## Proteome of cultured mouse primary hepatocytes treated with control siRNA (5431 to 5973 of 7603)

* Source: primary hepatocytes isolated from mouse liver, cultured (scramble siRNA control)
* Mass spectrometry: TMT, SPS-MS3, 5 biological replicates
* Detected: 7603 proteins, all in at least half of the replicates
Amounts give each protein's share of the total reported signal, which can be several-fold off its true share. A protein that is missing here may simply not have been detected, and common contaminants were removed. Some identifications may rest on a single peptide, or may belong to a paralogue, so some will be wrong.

gene	description	share (ppm)
Jcad	Junctional cadherin 5-associated protein	16
Serpinb6b	NK13	16
Mrps18b	Small ribosomal subunit protein mS40	16
Kdm2a	Lysine-specific demethylase 2A	16
Ubxn8	UBX domain-containing protein 8	16
Thg1l	Probable tRNA(His) guanylyltransferase	16
Psph	Phosphoserine phosphatase	16
Moxd1	DBH-like monooxygenase protein 1	16
Tmem260	Protein O-mannosyl-transferase TMEM260	16
Map3k6	Mitogen-activated protein kinase kinase kinase 6	16
Slc22a7	Solute carrier family 22 member 7	16
Acp1	Low molecular weight phosphotyrosine protein phosphatase	16
Ptgfrn	Prostaglandin F2 receptor negative regulator	16
Mmtag2	Multiple myeloma tumor-associated protein 2 homolog	16
Slc30a10	Calcium/manganese antiporter SLC30A10	16
Nherf2	Na(+)/H(+) exchange regulatory cofactor NHE-RF2	16
Nudt16l1	Tudor-interacting repair regulator protein	16
Rnf13	E3 ubiquitin-protein ligase RNF13	16
Nek6	Serine/threonine-protein kinase Nek6	16
Tlcd1	TLC domain-containing protein 1	16
Nsd3	Histone-lysine N-methyltransferase NSD3	16
Ankrd27	Ankyrin repeat domain-containing protein 27	16
Nle1	Notchless protein homolog 1	16
Pald1	Paladin	16
Stx16	Syntaxin-16	16
Atr	Serine/threonine-protein kinase ATR	16
Minpp1	Multiple inositol polyphosphate phosphatase 1	16
Glt1d1	Glycosyltransferase 1 domain-containing protein 1	16
Gla	Alpha-galactosidase A	16
Slc11a2	Natural resistance-associated macrophage protein 2	16
Morc2a	ATPase MORC2A	16
Stk25	Serine/threonine-protein kinase 25	16
Trappc3	Trafficking protein particle complex subunit 3	16
Arl5b	ADP-ribosylation factor-like protein 5B	16
Irf2bpl	Probable E3 ubiquitin-protein ligase IRF2BPL	16
Timm10b	Mitochondrial import inner membrane translocase subunit Tim10 B	16
Ndfip1	NEDD4 family-interacting protein 1	15
Abhd18	Protein ABHD18	15
Fsaf1	40S small subunit processome assembly factor 1	15
Apof	Apolipoprotein F	15
Chchd7	Coiled-coil-helix-coiled-coil-helix domain-containing protein 7	15
D2hgdh	D-2-hydroxyglutarate dehydrogenase, mitochondrial	15
Slc9a6	Sodium/hydrogen exchanger 6	15
Smoc1	SPARC-related modular calcium-binding protein 1	15
Ifrd2	Interferon-related developmental regulator 2	15
Znrf2	E3 ubiquitin-protein ligase ZNRF2	15
Actr6	Actin-related protein 6	15
Chchd10	Coiled-coil-helix-coiled-coil-helix domain-containing 10	15
Napsa	Napsin-A	15
Adam17	Disintegrin and metalloproteinase domain-containing protein 17	15
Cdc42ep1	Cdc42 effector protein 1	15
Pold2	DNA polymerase delta subunit 2	15
Actr5	Actin-related protein 5	15
Gigyf1	GRB10-interacting GYF protein 1	15
Uevld	Ubiquitin-conjugating enzyme E2 variant 3	15
Dlgap4	Disks large-associated protein 4	15
Phip	PH-interacting protein	15
Naa20	N-alpha-acetyltransferase 20	15
Def8	Differentially expressed in FDCP 8	15
Rpf1	Ribosome production factor 1	15
Bloc1s3	Biogenesis of lysosome-related organelles complex 1 subunit 3	15
Nos1ap	Carboxyl-terminal PDZ ligand of neuronal nitric oxide synthase protein	15
Dph6	Diphthine--ammonia ligase	15
Icmt	Protein-S-isoprenylcysteine O-methyltransferase	15
Fbxo7	F-box only protein 7	15
Pih1d1	PIH1 domain-containing protein 1	15
Dnah11	Dynein, axonemal, heavy chain 11	15
Ifi44	Interferon-induced protein 44	15
Atg12	Ubiquitin-like protein ATG12	15
Zbp1	Z-DNA-binding protein 1	15
Lyrm9	LYR motif-containing protein 9	15
Snrpf	Small nuclear ribonucleoprotein F	15
Yrdc	Threonylcarbamoyl-AMP synthase	15
Serinc3	Serine incorporator 3	15
Pcsk6	Proprotein convertase subtilisin/kexin type 6	15
Myorg	Myogenesis-regulating glycosidase	15
Apoc3	Apolipoprotein C-III	15
Arhgef10l	Rho guanine nucleotide exchange factor 10-like protein	15
Phospho2	Pyridoxal phosphate phosphatase PHOSPHO2	15
Cmtm6	CKLF-like MARVEL transmembrane domain-containing protein 6	15
Map3k20	Mitogen-activated protein kinase kinase kinase 20	15
Fam118b	Protein FAM118B	15
Thoc6	THO complex subunit 6 homolog	15
Katna1	Katanin p60 ATPase-containing subunit A1	15
Rex1bd	Required for excision 1-B domain-containing protein	15
Sft2d3	Vesicle transport protein SFT2C	15
Ercc4	DNA repair endonuclease XPF	15
Eogt	EGF domain-specific O-linked N-acetylglucosamine transferase	15
Plaur	Urokinase plasminogen activator surface receptor	15
Myo7a	Unconventional myosin-VIIa	15
Rcbtb2	RCC1 and BTB domain-containing protein 2	15
Tent4a	Terminal nucleotidyltransferase 4A	15
Zbtb11	Zinc finger and BTB domain-containing protein 11	15
Tmem70	Transmembrane protein 70, mitochondrial	15
Cinp	Cyclin-dependent kinase 2-interacting protein	15
RtcA	RNA 3'-terminal phosphate cyclase	15
Igfbp2	Insulin-like growth factor-binding protein 2	15
Vegfa	Vascular endothelial growth factor A, long form	15
Pyroxd1	Pyridine nucleotide-disulfide oxidoreductase domain-containing protein 1	15
Mtg2	Mitochondrial ribosome-associated GTPase 2	15
Fam76a	Protein FAM76A	15
Mycbpap	MYCBP-associated protein	15
Emc6	ER membrane protein complex subunit 6	15
Nup43	Nucleoporin Nup43	15
2210010C04Rik	RIKEN cDNA 2210010C04 gene	15
Ikbkg	NF-kappa-B essential modulator	15
Ppp2r3a	3222402P14Rik protein	15
Slc39a11	Zinc transporter ZIP11	15
Dxo	Decapping and exoribonuclease protein	15
Tmem160	Transmembrane protein 160	15
Ccnk	Cyclin-K	15
Mgam	Maltase-glucoamylase	15
Hist1h2an	Histone H2A type 1-N	15
Ccnh	Cyclin-H	15
C9orf72	Guanine nucleotide exchange factor C9orf72 homolog	15
Cdo1	Cysteine dioxygenase type 1	15
Rrad	GTP-binding protein RAD	15
Usp31	Ubiquitin-specific peptidase 31	15
Ppp3ca	Protein phosphatase 3 catalytic subunit alpha	14
Dhrsx	Polyprenol dehydrogenase	14
Nt5c3b	7-methylguanosine phosphate-specific 5'-nucleotidase	14
Gemin2	Gem-associated protein 2	14
Gtpbp3	5-taurinomethyluridine-[tRNA] synthase subunit GTPB3, mitochondrial	14
Rbm3	RNA-binding protein 3	14
Polr2k	DNA-directed RNA polymerases I, II, and III subunit RPABC4	14
Gtf2h2	General transcription factor IIH subunit 2	14
Ankmy2	Ankyrin repeat and MYND domain-containing protein 2	14
Pdss2	All trans-polyprenyl-diphosphate synthase PDSS2	14
Cep85	Centrosomal protein of 85 kDa	14
Rhbdd2	Rhomboid domain-containing protein 2	14
Mllt1	Btk-PH-domain binding protein	14
Edem1	ER degradation-enhancing alpha-mannosidase-like protein 1	14
Rpp30	Ribonuclease P protein subunit p30	14
Nbr1	Next to BRCA1 gene 1 protein	14
Armh3	Armadillo-like helical domain-containing protein 3	14
Ube2q2	Ubiquitin-conjugating enzyme E2 Q2	14
Eif1ad	Probable RNA-binding protein EIF1AD	14
Clcn7	H(+)/Cl(-) exchange transporter 7	14
Fcgrt	IgG receptor FcRn large subunit p51	14
Polr2i	DNA-directed RNA polymerase II subunit RPB9	14
Fbxo3	F-box only protein 3	14
Cryab	Alpha-crystallin B chain	14
Fnbp1	Formin-binding protein 1	14
Prdm2	PR domain-containing 2, with ZNF domain	14
Git1	ARF GTPase-activating protein GIT1	14
Cetn2	Centrin-2	14
Mcc	Mutated in colorectal cancers	14
Cfap251	Cilia- and flagella-associated protein 251	14
Dctpp1	dCTP pyrophosphatase 1	14
Rbx1	E3 ubiquitin-protein ligase RBX1	14
Dnajc21	DnaJ homolog subfamily C member 21	14
Hmgcll1	3-hydroxy-3-methylglutaryl-CoA lyase, cytoplasmic	14
Acot1	Acyl-coenzyme A thioesterase 1	14
Rps6kb1	Ribosomal protein S6 kinase beta-1	14
Slc6a8	Sodium- and chloride-dependent creatine transporter 1	14
Fra10ac1	Protein FRA10AC1 homolog	14
Mad2l1	Mitotic spindle assembly checkpoint protein MAD2A	14
Ap3s2	AP-3 complex subunit sigma-2	14
Tmem102	Transmembrane protein 102	14
Gm14295	Novel KRAB box and zinc finger, C2H2 type domain containing protein	14
Foxa1	Hepatocyte nuclear factor 3-alpha	14
Atl1	Atlastin-1	14
Smg5	Nonsense-mediated mRNA decay factor SMG5	14
Tbc1d13	TBC1 domain family member 13	14
Prelid1	PRELI domain-containing protein 1, mitochondrial	14
Wipi1	WD repeat domain phosphoinositide-interacting protein 1	14
Map3k7	Mitogen-activated protein kinase kinase kinase 7	14
Maea	E3 ubiquitin-protein transferase MAEA	14
Ston2	Stonin-2	14
Synpo	Synaptopodin	14
Rnf10	E3 ubiquitin-protein ligase RNF10	14
R3hdm4	R3H domain-containing protein 4	14
Ncoa3	Nuclear receptor coactivator 3	14
Jmjd6	Bifunctional arginine demethylase and lysyl-hydroxylase JMJD6	14
Hycc1	Hyccin	14
Sesn1	Sestrin-1	14
Chmp6	Charged multivesicular body protein 6	14
Ccny	Cyclin-Y	14
Ddx3y	ATP-dependent RNA helicase DDX3Y	14
Tdg	G/T mismatch-specific thymine DNA glycosylase	14
Adtrp	Androgen-dependent TFPI-regulating protein	14
Camsap1	Calmodulin-regulated spectrin-associated protein 1	14
Thap12	52 kDa repressor of the inhibitor of the protein kinase	14
Nkap	NF-kappa-B-activating protein	14
Pigw	Glucosaminyl-phosphatidylinositol-acyltransferase PIGW	14
Capg	Capping protein (Actin filament), gelsolin-like	14
Bap1	Ubiquitin carboxyl-terminal hydrolase BAP1	14
Nfib	Nuclear factor 1 B-type	14
Wwp2	NEDD4-like E3 ubiquitin-protein ligase WWP2	14
Nucks1	Nuclear ubiquitous casein and cyclin-dependent kinase substrate 1	14
Tspan4	Tetraspanin-4	14
Snx15	Sorting nexin-15	14
Dph2	2-(3-amino-3-carboxypropyl)histidine synthase subunit 2	14
Rpl39	Large ribosomal subunit protein eL39	14
Map3k4	Mitogen-activated protein kinase kinase kinase 4	14
Ngdn	Neuroguidin	14
Fitm2	Acyl-coenzyme A diphosphatase FITM2	14
Ube2j2	Ubiquitin-conjugating enzyme E2 J2	14
Clasrp	CLK4-associating serine/arginine rich protein	14
Crygn	Gamma-crystallin N	14
Dgkd	Diacylglycerol kinase delta	14
Brk1	Protein BRICK1	14
Ostm1	Osteopetrosis-associated transmembrane protein 1	14
Suz12	Polycomb protein Suz12	14
Dctn6	Dynactin subunit 6	14
Vti1a	Vesicle transport through interaction with t-SNAREs homolog 1A	14
Rfx1	MHC class II regulatory factor RFX1	14
Saa4	Serum amyloid A-4 protein	14
Nthl1	Endonuclease III-like protein 1	13
Lzic	Protein LZIC	13
Rbp1	Retinol-binding protein 1	13
Endod1	Endonuclease domain-containing 1 protein	13
Arl5a	ADP-ribosylation factor-like protein 5A	13
Pptc7	Protein phosphatase PTC7 homolog	13
Smyd3	Histone-lysine N-methyltransferase SMYD3	13
Entpd2	Ectonucleoside triphosphate diphosphohydrolase 2	13
Zswim8	Zinc finger SWIM domain-containing protein 8	13
Il1rn	Interleukin-1 receptor antagonist protein	13
Pithd1	PITH domain-containing protein 1	13
Tmem86b	Lysoplasmalogenase TMEM86B	13
Hpdl	4-hydroxyphenylpyruvate dioxygenase-like protein	13
Bmp8b	Bone morphogenetic protein 8B	13
Sppl2a	Signal peptide peptidase-like 2A	13
Nop10	H/ACA ribonucleoprotein complex subunit 3	13
Foxj3	Forkhead box protein J3	13
Rexo1	RNA exonuclease 1 homolog	13
Brd8	Bromodomain-containing protein 8	13
Cmip	C-Maf-inducing protein	13
Spats2	Spermatogenesis-associated serine-rich protein 2	13
Igsf8	Immunoglobulin superfamily member 8	13
Crp	C-reactive protein	13
Shank2	SH3 and multiple ankyrin repeat domains protein 2	13
Znf318	Zinc finger protein 318	13
Skap2	Src kinase-associated phosphoprotein 2	13
Mrpl55	Large ribosomal subunit protein mL55	13
Klhl9	Kelch-like protein 9	13
Rsrc2	Arginine/serine-rich coiled-coil protein 2	13
Cmc4	Cx9C motif-containing protein 4	13
Map3k2	Mitogen-activated protein kinase kinase kinase 2	13
Rab3ip	Rab-3A-interacting protein	13
Ugt2b37	UDP-glucuronosyltransferase	13
Pole3	DNA polymerase epsilon subunit 3	13
Pid1	PTB-containing, cubilin and LRP1-interacting protein	13
Itm2c	Integral membrane protein 2C	13
Rc3h2	Roquin-2	13
Prkaca	cAMP-dependent protein kinase catalytic subunit alpha	13
Tomm6	Mitochondrial import receptor subunit TOM6 homolog	13
Smap	Small acidic protein	13
Tgfbrap1	Transforming growth factor-beta receptor-associated protein 1	13
Lamc1	Laminin subunit gamma-1	13
Sdc2	Syndecan-2	13
Ypel5	Protein yippee-like 5	13
Vill	Villin-like protein	13
Rbck1	RanBP-type and C3HC4-type zinc finger-containing protein 1	13
Cnot6l	CCR4-NOT transcription complex subunit 6-like	13
Ube2b	Ubiquitin-conjugating enzyme E2 B	13
Akirin2	Akirin-2	13
Ppp1r13b	Apoptosis-stimulating of p53 protein 1	13
Grk6	G protein-coupled receptor kinase 6	13
Telo2	Telomere length regulation protein TEL2 homolog	13
Wwox	WW domain-containing oxidoreductase	13
Ppp1r14b	Protein phosphatase 1 regulatory subunit 14B	13
Rnf128	E3 ubiquitin-protein ligase RNF128	13
Utp23	rRNA-processing protein UTP23 homolog	13
Mkrn1	E3 ubiquitin-protein ligase makorin-1	13
Dgat2	Diacylglycerol O-acyltransferase 2	13
Meak7	MTOR-associated protein MEAK7	13
Bod1l	Biorientation of chromosomes in cell division protein 1-like 1	13
Rnf169	E3 ubiquitin-protein ligase RNF169	13
Atf1	Cyclic AMP-dependent transcription factor ATF-1	13
Kdm3a	Lysine-specific demethylase 3A	13
Becn1	Beclin-1	13
Thada	tRNA (32-2'-O)-methyltransferase regulator THADA	13
Srebf1	Sterol regulatory element-binding protein 1	13
Dym	Dymeclin	13
Pofut1	GDP-fucose protein O-fucosyltransferase 1	13
Dnaaf10	Dynein axonemal assembly factor 10	13
Trim24	Transcription intermediary factor 1-alpha	13
Renbp	N-acylglucosamine 2-epimerase	13
Ckb	Creatine kinase B-type	13
Daam2	Disheveled-associated activator of morphogenesis 2	13
Ipo13	Importin-13	13
Supt4h1a	Transcription elongation factor SPT4-A	13
Akr1b8	Aldose reductase-related protein 2	13
Hgh1	Protein HGH1 homolog	13
Prpf38a	Pre-mRNA-splicing factor 38A	13
Porcn	Protein-serine O-palmitoleoyltransferase porcupine	13
Mknk1	MAP kinase-interacting serine/threonine-protein kinase 1	13
Elovl6	Very long chain fatty acid elongase 6	13
Tbpl2	TATA box-binding protein-like 2	13
Mcm4	DNA replication licensing factor MCM4	13
Eya3	Protein phosphatase EYA3	12
Ctsc	Dipeptidyl peptidase 1	12
Sirt4	NAD-dependent protein lipoamidase sirtuin-4, mitochondrial	12
Ctu2	Cytoplasmic tRNA 2-thiolation protein 2	12
Add1	Alpha-adducin	12
Crybg3	Beta/gamma crystallin domain-containing protein 3	12
Aven	Cell death regulator Aven	12
Fam169b	Protein FAM169B	12
Focad	Focadhesin	12
Bmal1	Basic helix-loop-helix ARNT-like protein 1	12
Nectin1	Nectin-1	12
Smpdl3a	Cyclic GMP-AMP phosphodiesterase SMPDL3A	12
Trpc4ap	Short transient receptor potential channel 4-associated protein	12
Gps2	G protein pathway suppressor 2	12
Tp53rkb	EKC/KEOPS complex subunit Tp53rkb	12
Dock9	Dedicator of cytokinesis protein 9	12
Gdap2	Ganglioside-induced differentiation-associated protein 2	12
Aagab	Alpha- and gamma-adaptin-binding protein p34	12
Anapc2	Anaphase-promoting complex subunit 2	12
Dnajb14	DnaJ homolog subfamily B member 14	12
Fen1	Flap endonuclease 1	12
Hemk2	Methyltransferase HEMK2	12
Tnrc18	Trinucleotide repeat-containing gene 18 protein	12
Apba3	Amyloid-beta A4 precursor protein-binding family A member 3	12
Golga7	Golgin subfamily A member 7	12
Dnmbp	Dynamin-binding protein	12
Dusp19	Dual specificity protein phosphatase 19	12
Dnajc17	DnaJ homolog subfamily C member 17	12
Cd2bp2	CD2 antigen cytoplasmic tail-binding protein 2	12
Trappc9	Trafficking protein particle complex subunit 9	12
Vps37c	Vacuolar protein sorting-associated protein 37C	12
Ighv14-1	Immunoglobulin heavy variable 14-1	12
Rab3d	Ras-related protein Rab-3D	12
Znf219	Zinc finger protein 219	12
Zmynd11	Zinc finger MYND domain-containing protein 11	12
D8Ertd738e	Leydig cell tumor 10 kDa protein homolog	12
Ggh	Gamma-glutamyl hydrolase	12
Lyrm1	LYR motif-containing protein 1	12
Gtf3c6	General transcription factor 3C polypeptide 6	12
Uck2	Uridine-cytidine kinase 2	12
Rcor1	REST corepressor 1	12
Cacfd1	Calcium channel flower homolog	12
Rps19bp1	Active regulator of SIRT1	12
Mfsd1	Lysosomal dipeptide transporter MFSD1	12
Jade3	Protein Jade-3	12
Haus3	HAUS augmin-like complex subunit 3	12
Taf1	Transcription initiation factor TFIID subunit 1	12
Slc7a11	Cystine/glutamate transporter	12
Lysmd2	LysM and putative peptidoglycan-binding domain-containing protein 2	12
Vamp3	Vesicle-associated membrane protein 3	12
Aar2	Protein AAR2 homolog	12
Dr1	Protein Dr1	12
Arih2	E3 ubiquitin-protein ligase ARIH2	12
Zfand6	AN1-type zinc finger protein 6	12
Slc30a6	Zinc transporter 6	12
Prkci	Protein kinase C iota type	12
Atf6	Cyclic AMP-dependent transcription factor ATF-6 alpha	12
Usp45	Ubiquitin carboxyl-terminal hydrolase 45	12
Chchd4	Mitochondrial intermembrane space import and assembly protein 40	12
Ccdc97	Coiled-coil domain-containing protein 97	12
Dnajc9	DnaJ homolog subfamily C member 9	12
Immp2l	Mitochondrial inner membrane protease subunit 2	12
Rab4b	Ras-related protein Rab-4B	12
Eaf1	ELL-associated factor 1	12
Fam118a	Protein FAM118A	12
Arvcf	Splicing regulator ARVCF	12
Necap2	Adaptin ear-binding coat-associated protein 2	12
Dnajb5	DnaJ homolog subfamily B member 5	12
Rnf121	E3 ubiquitin ligase Rnf121	12
Pip4p2	Type 2 phosphatidylinositol 4,5-bisphosphate 4-phosphatase	12
Ppp6r2	Serine/threonine-protein phosphatase 6 regulatory subunit 2	12
Gpalpp1	GPALPP motifs-containing protein 1	12
Pde6d	Retinal rod rhodopsin-sensitive cGMP 3',5'-cyclic phosphodiesterase subunit delta	12
Cxxc1	CXXC-type zinc finger protein 1	12
Cuta	Protein CutA	12
Pld2	Phospholipase D2	12
Tma7	Translation machinery-associated protein 7	12
Slpi	Antileukoproteinase	12
Ormdl1	ORM1-like protein 1	12
H2-Q4	Histocompatibility 2, Q region locus 4	12
Ntaq1	Protein N-terminal glutamine amidohydrolase	12
Ctu1	Cytoplasmic tRNA 2-thiolation protein 1	12
Atf7ip	Activating transcription factor 7-interacting protein 1	12
Dapk3	Death-associated protein kinase 3	12
Lamtor3	Ragulator complex protein LAMTOR3	12
Xk	Endoplasmic reticulum membrane adapter protein XK	12
Fadd	FAS-associated death domain protein	12
Atp11b	Phospholipid-transporting ATPase IF	12
Asap2	Arf-GAP with SH3 domain, ANK repeat and PH domain-containing protein 2	12
Pop4	Ribonuclease P protein subunit p29	12
Pld1	Phospholipase D1	12
Lrrc42	Leucine-rich repeat-containing protein 42	12
Cetn3	Centrin-3	12
Mtfmt	Methionyl-tRNA formyltransferase, mitochondrial	12
Ppp2r3d	Serine/threonine-protein phosphatase 2A regulatory subunit B'' subunit delta	12
Nr2c2	Nuclear receptor subfamily 2 group C member 2	12
Plcl1	Inactive phospholipase C-like protein 1	12
Cpn1	Carboxypeptidase N catalytic chain	12
Paip2b	Polyadenylate-binding protein-interacting protein 2B	12
Atp6ap2	Renin receptor	12
Tubal3	Tubulin alpha chain-like 3	12
Unc93b1	Protein unc-93 homolog B1	12
Ints15	Integrator complex subunit 15	12
Asb6	Ankyrin repeat and SOCS box protein 6	12
Polg	DNA polymerase subunit gamma-1	12
Gabarapl1	Gamma-aminobutyric acid receptor-associated protein-like 1	11
Mtfp1	Mitochondrial fission process protein 1	11
Csnk1d	Casein kinase I isoform delta	11
Ormdl3	ORM1-like protein 3	11
Cebpzos	Protein CEBPZOS	11
Sec31b	Protein transport protein Sec31B	11
Msmo1	Methylsterol monooxygenase 1	11
Glrx2	Glutaredoxin-2, mitochondrial	11
Ramac	RNA guanine-N7 methyltransferase activating subunit	11
Cpn2	Carboxypeptidase N subunit 2	11
Tspoap1	Peripheral-type benzodiazepine receptor-associated protein 1	11
Abitram	Protein Abitram	11
Psen1	Presenilin-1	11
Trappc10	Trafficking protein particle complex subunit 10	11
Igf1	Insulin-like growth factor 1	11
Actbl2	Beta-actin-like protein 2	11
Dpy19l4	Probable C-mannosyltransferase DPY19L4	11
Acbd6	Acyl-CoA-binding domain-containing protein 6	11
Ikbke	Inhibitor of nuclear factor kappa-B kinase subunit epsilon	11
Ctso	Cathepsin O	11
Tgif1	Homeobox protein TGIF1	11
Hmg20b	SWI/SNF-related matrix-associated actin-dependent regulator of chromatin subfamily E member 1-related	11
Shq1	Protein SHQ1 homolog	11
Fbxw11	F-box/WD repeat-containing protein 11	11
Rp2	Protein XRP2	11
Itpk1	Inositol-tetrakisphosphate 1-kinase	11
Wdr77	Methylosome protein WDR77	11
Tstd2	Thiosulfate sulfurtransferase/rhodanese-like domain-containing protein 2	11
Hspg2	Basement membrane-specific heparan sulfate proteoglycan core protein	11
Rpusd2	Pseudouridylate synthase RPUSD2	11
Pgpep1	Pyroglutamyl-peptidase 1	11
Trappc1	Trafficking protein particle complex subunit 1	11
Crtc3	CREB-regulated transcription coactivator 3	11
Tmem53	Transmembrane protein 53	11
Ubn2	Ubinuclein-2	11
Slc4a11	Solute carrier family 4 member 11	11
Ccdc186	Coiled-coil domain-containing protein 186	11
Bpgm	Bisphosphoglycerate mutase	11
Pbxip1	Pre-B-cell leukemia transcription factor-interacting protein 1	11
Rab29	Ras-related protein Rab-7L1	11
Snx33	Sorting nexin-33	11
Ppp1r11	E3 ubiquitin-protein ligase PPP1R11	11
Khdrbs3	KH domain-containing, RNA-binding, signal transduction-associated protein 3	11
Fam20c	Extracellular serine/threonine protein kinase FAM20C	11
Fyb2	FYN-binding protein 2	11
Paqr7	Membrane progestin receptor alpha	11
Postn	Periostin	11
Dennd4a	DENN/MADD domain-containing 4A	11
Vhl	von Hippel-Lindau disease tumor suppressor	11
Rap2a	Ras-related protein Rap-2a	11
Tmsb4x	Thymosin beta-4	11
Ang	Angiogenin	11
Surf2	Surfeit locus protein 2	11
Acat3	Acetyl-Coenzyme A acetyltransferase 3	11
Mup19	Major urinary protein 19	11
Als2cl	ALS2 C-terminal-like protein	11
Emc9	ER membrane protein complex subunit 9	11
Lrrn1	Leucine-rich repeat neuronal protein 1	11
Alkbh7	Alpha-ketoglutarate-dependent dioxygenase alkB homolog 7, mitochondrial	11
Oxct1	Succinyl-CoA:3-ketoacid coenzyme A transferase 1, mitochondrial	11
Pan2	PAN2-PAN3 deadenylation complex catalytic subunit Pan2	11
Dennd1a	DENN domain-containing protein 1A	11
Knop1	Lysine-rich nucleolar protein 1	11
Tarbp2	RISC-loading complex subunit TARBP2	11
Upp1	Uridine phosphorylase 1	11
Slx9	Ribosome biogenesis protein SLX9 homolog	11
Rassf6	Ras association domain-containing protein 6	11
Fam135a	Protein FAM135A	11
Ppp1r9a	Protein phosphatase 1, regulatory subunit 9A	11
Rrp36	Ribosomal RNA-processing protein 36 homolog	11
Q8BN57	Protein C3orf33 homolog	11
Q9D937	Uncharacterized protein C11orf98 homolog	11
Bad	Bcl2-associated agonist of cell death	11
Rpp38	Ribonuclease P protein subunit p38	11
Rnf7	RING-box protein 2	11
Irs1	Insulin receptor substrate 1	11
Rad54l2	Helicase ARIP4	11
Kctd21	BTB/POZ domain-containing protein KCTD21	11
Fbxo4	F-box only protein 4	11
Cox7a1	Cytochrome c oxidase subunit 7A1, mitochondrial	11
Arln	Sarcoplasmic/endoplasmic reticulum calcium ATPase regulator ARLN	11
Snx13	Sorting nexin-13	11
Gtf2a1	Transcription initiation factor IIA subunit 1	11
Eapp	E2F-associated phosphoprotein	11
Naa80	N-alpha-acetyltransferase 80	11
Gmeb1	Glucocorticoid modulatory element-binding protein 1	11
Atrip	ATR-interacting protein	11
Cdk5rap2	CDK5 regulatory subunit-associated protein 2	11
Fam151b	Protein FAM151B	11
Rpap2	Putative RNA polymerase II subunit B1 CTD phosphatase Rpap2	11
Gpsm2	G-protein-signaling modulator 2	11
Usp40	Ubiquitin carboxyl-terminal hydrolase 40	11
Zer1	Protein zer-1 homolog	11
Tspan31	Tetraspanin-31	11
F12	Coagulation factor XII	11
Tmem147	BOS complex subunit TMEM147	11
Smim20	Small integral membrane protein 20	11
Dgkq	Diacylglycerol kinase theta	11
Fpgt	Fucose-1-phosphate guanylyltransferase	11
Ndufb1	NADH dehydrogenase [ubiquinone] 1 beta subcomplex subunit 1	10
Asb3	Ankyrin repeat and SOCS box protein 3	10
Krit1	Krev interaction trapped protein 1	10
Mrm3	rRNA methyltransferase 3, mitochondrial	10
Slc38a7	Sodium-coupled neutral amino acid transporter 7	10
Gatd1	Glutamine amidotransferase-like class 1 domain-containing protein 1	10
Pitpnm2	Membrane-associated phosphatidylinositol transfer protein 2	10
Gfra1	GDNF family receptor alpha-1	10
Bud23	18S rRNA (guanine-N(7))-methyltransferase	10
Tmem168	Transmembrane protein 168	10
Ecm1	Extracellular matrix protein 1	10
Snrpe	Small nuclear ribonucleoprotein E	10
Ntmt1	N-terminal Xaa-Pro-Lys N-methyltransferase 1	10
Zfyve19	Abscission/NoCut checkpoint regulator	10
Hltf	Helicase-like transcription factor	10
Mup7	Major urinary protein 7	10
Ift27	Intraflagellar transport protein 27 homolog	10
Antkmt	Adenine nucleotide translocase lysine N-methyltransferase	10
Rgs22	Regulator of G-protein signaling 22	10
Hira	Protein HIRA	10
Rnf135	E3 ubiquitin-protein ligase RNF135	10
Arel1	Apoptosis-resistant E3 ubiquitin protein ligase 1	10
Cln8	Protein CLN8	10
Wdr24	GATOR2 complex protein WDR24	10
Xkr9	XK-related protein 9	10
Clock	Circadian locomoter output cycles protein kaput	10
Q9D7E4	UPF0449 protein C19orf25 homolog	10
Ferry3	FERRY endosomal RAB5 effector complex subunit 3	10
Prkcz	Protein kinase C zeta type	10
Q922M7	Ashwin	10
Mettl15	12S rRNA N(4)-cytidine methyltransferase METTL15	10
Mdm2	E3 ubiquitin-protein ligase Mdm2	10
Cnot11	CCR4-NOT transcription complex subunit 11	10
9330159F19Rik	RIKEN cDNA 9330159F19 gene	10
Ttf2	Transcription termination factor 2	10
Tmub2	Transmembrane and ubiquitin-like domain-containing protein 2	10
Ckm	Creatine kinase M-type	10
Slc36a1	Proton-coupled amino acid transporter 1	10
Polr2m	DNA-directed RNA polymerase II subunit GRINL1A	10
Nabp1	SOSS complex subunit B2	10
Ap5b1	AP-5 complex subunit beta-1	10
Dnajc15	DnaJ homolog subfamily C member 15	10
Garem1	GRB2-associated and regulator of MAPK protein	10
Prpf18	Pre-mRNA-splicing factor 18	10
Cyp4a32	Cytochrome P450, family 4, subfamily a, polypeptide 32	10
Tab1	TGF-beta-activated kinase 1 and MAP3K7-binding protein 1	10
Washc3	WASH complex subunit 3	10
Ccdc158	Coiled-coil domain-containing protein 158	10